## Rattus norvegicus Mrps27 – Small ribosomal subunit protein mS27

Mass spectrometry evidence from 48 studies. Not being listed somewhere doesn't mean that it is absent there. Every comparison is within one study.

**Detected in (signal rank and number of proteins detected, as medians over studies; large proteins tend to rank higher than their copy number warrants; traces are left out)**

  atrial cardiomyocytes — no. 750 of 4400 (1 study)
  bone marrow mesenchymal stromal cells — no. 1100 of 7300 (1 study)
  heart — no. 1000 of 4600 (5 studies, 910 to 2200)
  left ventricle — no. 1200 of 5400 (1 study)
  right ventricle — no. 1200 of 5300 (1 study)
  kidney — no. 1500 of 7300 (3 studies, 1300 to 1700)
  neurointermediate lobe of pituitary — no. 1700 of 7400 (2 studies, 1500 to 2000)
  left atrium — no. 1500 of 5600 (1 study)
  spinal cord — no. 1800 of 6700 (2 studies, 890 to 2600)
  right atrium — no. 1600 of 5700 (1 study)
  kidney tubules — no. 1800 of 5900 (1 study)
  cardiomyocytes — no. 1600 of 4000 (3 studies, 1100 to 2600)
  cortical neurons — no. 1800 of 4700 (1 study)
  hippocampus — no. 2100 of 5600 (5 studies, 1200 to 3000)
  INS-1E cells — no. 2200 of 6300 (2 studies, 1500 to 2900)
  NR8383 cells — no. 2200 of 6000 (1 study)
  heart left ventricle — no. 1700 of 3300 (4 studies, 1300 to 2000)
  R28 cells — no. 1900 of 4200 (1 study)
  cultured neuronal cells — no. 2400 of 6300 (1 study)
  prostate — no. 1900 of 3900 (1 study)
  nucleus accumbens — no. 2400 of 5900 (2 studies)
  cerebellum molecular layer — no. 2300 of 5100 (1 study)
  liver — no. 2100 of 4400 (4 studies, 980 to 2700)
  medial prefrontal cortex — no. 2200 of 4500 (1 study)
  INS-1 cells — no. 2400 of 5000 (1 study)
  cardiac fibroblasts — no. 1800 of 2800 (1 study)
  RCS cells — no. 2000 of 3400 (1 study)
  glomerulus — no. 2700 of 6200 (1 study)
  frontal cortex — no. 2700 of 5800 (2 studies, 2500 to 2900)
  cerebellar white matter — no. 2500 of 4900 (1 study)
  oligodendrocyte precursor cells — no. 2100 of 3400 (1 study)
  testis — no. 2900 of 5600 (1 study)
  heart primordium — no. 3300 of 7200 (1 study)
  primitive heart tube — no. 3300 of 7100 (1 study)
  medial amygdala — no. 2800 of 4500 (1 study)

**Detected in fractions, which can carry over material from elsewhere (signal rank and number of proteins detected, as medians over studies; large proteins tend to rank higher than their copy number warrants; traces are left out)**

  INS-1E cells, membranes — no. 1300 of 9300 (1 study)
  liver, microsomes — no. 1400 of 5400 (1 study)
  frontal cortex, synaptosomes — no. 1900 of 6700 (1 study)

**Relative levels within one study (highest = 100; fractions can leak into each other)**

  kidney 100, testis 43, skeletal muscle 41, lung 18
  fractions of INS-1E cells: membranes 100, whole 36, nucleus 33

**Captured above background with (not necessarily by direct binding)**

  anti-AKAP2 immunoprecipitations from primary rat cardiac fibroblasts; AKAP2 immunoprecipitation vs control IgG: quantified only in AKAP2 IP (n=3)

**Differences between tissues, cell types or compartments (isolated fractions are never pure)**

  Rattus norvegicus; cardiac fibroblasts vs cardiomyocytes: 3x lower (n=3)
  Rattus norvegicus INS-1E cells; membrane fraction vs total lysate: 2.3x higher (n=3)
  Rattus norvegicus; tubules vs glomeruli, after ex vivo perifusion: 2.4x higher (n=3)
  heart tissue of rats; left atrium vs left ventricle: 1.6x lower (n=3)
  Rattus norvegicus; lung vs kidney: 6.1x lower (n=4)
  heart tissue of rats; right atrium vs right ventricle: 1.8x lower (n=3)
  Rattus norvegicus; leg muscle vs kidney: 2.2x lower (n=4)
  Rattus norvegicus; testis vs kidney: 2.3x lower (n=4)